Title: ABC transporter C family member 14 (ABCC14) in Arabidopsis thaliana

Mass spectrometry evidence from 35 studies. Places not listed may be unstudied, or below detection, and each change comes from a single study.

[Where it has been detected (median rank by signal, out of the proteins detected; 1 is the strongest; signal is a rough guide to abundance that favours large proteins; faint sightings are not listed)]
- seed: rank 1200 of 7800 (1 study)
- leaf epidermis (Arabidopsis thaliana with Fusarium graminearum): rank 890 of 3600 (1 study)
- dry seed: rank 980 of 2800 (1 study)
- leaf epidermis: rank 1300 of 3700 (1 study)
- root: rank 2000 of 6600 (5 studies, 1100 to 3000)
- leaf: rank 1300 of 2700 (4 studies, 960 to 2000)
- rosette: rank 1900 of 3800 (3 studies, 1100 to 2600)
- whole plant: rank 2300 of 5600 (4 studies, 1500 to 6100)
- seedling: rank 2000 of 4000 (7 studies, 1400 to 2400)
- shoot: rank 2300 of 4400 (5 studies, 1900 to 3500)

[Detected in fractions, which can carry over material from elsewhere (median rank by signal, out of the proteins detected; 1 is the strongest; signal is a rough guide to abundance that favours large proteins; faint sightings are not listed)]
- root, plasma membrane: rank 200 of 4800 (1 study)
- inflorescence, nuclei-enriched extract: rank 280 of 3200 (1 study)
- seed, polysomes: rank 480 of 5300 (1 study)
- leaf, membranes: rank 470 of 2600 (1 study)
- cultured cells, clathrin-coated vesicles: rank 720 of 3400 (1 study)
- seed, monosomes: rank 1100 of 6300 (1 study)

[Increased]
- seeds of Arabidopsis thaliana accession Cvi-0 | imbibed (48 h) vs after-ripened seeds, monosomal fraction | 2.4x (n=3)
- seeds of Arabidopsis thaliana accession Cvi-0 vs seeds of Arabidopsis thaliana accession Col-0 | Cvi-0 vs Col-0, imbibed seeds, monosomal fraction | 11x (n=3)
- seeds of Arabidopsis thaliana accession Cvi-0 vs seeds of Arabidopsis thaliana accession Col-0 | Cvi-0 vs Col-0, imbibed seeds, polysomal fraction | 3.4x (n=3)
- Arabidopsis thaliana cell suspension cultures | light-grown vs dark-grown | quantified only in light (n=4)
- Arabidopsis thaliana plants | nitrogen starvation vs control with nitrogen, in atg8 nine-gene mutant | 1.6x (n=4)

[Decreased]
- roots of 14-day-old Arabidopsis thaliana seedlings grown on MS Gelzan plates | proUBQ10::sfGFP-MfnG (OMY-producing) vs wild type | 1.9x (n=3)
- seeds of Arabidopsis thaliana accession Col-0 | imbibed (48 h) vs after-ripened seeds, monosomal fraction | 5.4x (n=3)
- seeds of Arabidopsis thaliana accession Col-0 | imbibed (48 h) vs freshly harvested seeds, polysomal fraction | 2.6x (n=3)
- whole Arabidopsis thaliana plants | var1-1 mutant vs wild type, under cold stress at 12 °C | 2x (n=3)
- shoots of 14-day-old Arabidopsis thaliana seedlings grown on MS Gelzan plates | proUBQ10::sfGFP-MfnG (OMY-producing) vs wild type | 1.7x (n=3)
- Arabidopsis thaliana plants | carbon starvation vs control with carbon, in atg8 nine-gene mutant | 2.2x (n=4)

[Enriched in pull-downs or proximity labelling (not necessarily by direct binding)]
- streptavidin pull-downs from roots of Arabidopsis thaliana seedlings fed biotin | CASP1-TurboID vs cytosolic TurboID | 7.4x (n=3)
- streptavidin pull-downs from roots of Arabidopsis thaliana seedlings fed biotin | CASP1-TurboID vs plasma membrane TurboID (SYP122) | 9.9x (n=3)
- click-enriched newly synthesized proteins from Arabidopsis thaliana seedlings | AHA-labelled click enrichment vs no-AHA control | 3.1x (n=4)

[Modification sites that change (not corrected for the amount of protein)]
- K1405 ubiquitination (K-ε-GG) (Q9LZJ5): 10-day-old Arabidopsis thaliana seedlings | dexamethasone (10 µM, 6 h, VND7 induction) vs mock, in VND7-VP16-GR line | 3.5x higher (n=4)
- S894 phosphorylation (Q9LZJ5): Arabidopsis thaliana suspension cell cultures | phosphate vs phosphate-starved | 2.8x higher (n=4)
- S897 phosphorylation (Q9LZJ5): Arabidopsis thaliana suspension cell cultures | phosphate vs phosphate-starved | 2.6x higher (n=4)
- S903 phosphorylation (Q9LZJ5): Arabidopsis thaliana suspension cell cultures | phosphate vs phosphate-starved | 3.3x higher (n=4)